# Staphylococcus aureus Uncharacterized protein (SAUSA300_1734)

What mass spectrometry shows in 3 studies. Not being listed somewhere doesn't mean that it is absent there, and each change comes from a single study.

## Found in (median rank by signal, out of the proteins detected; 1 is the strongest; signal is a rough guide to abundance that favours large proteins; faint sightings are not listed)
- cultured cells | no. 1100 of 1900 (1 study)

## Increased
- cefazolin (16 µg/mL) vs untreated [Staphylococcus aureus USA300 JE2 cultures in BHI broth]: 1.7x (n=3)

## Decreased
- 6 h vs 3 h of growth [cells of Staphylococcus aureus USA300 LAC grown in TSB]: 1.7x (n=4)
- 16 h vs 3 h of growth [cells of Staphylococcus aureus USA300 LAC grown in TSB]: 3.3x (n=4)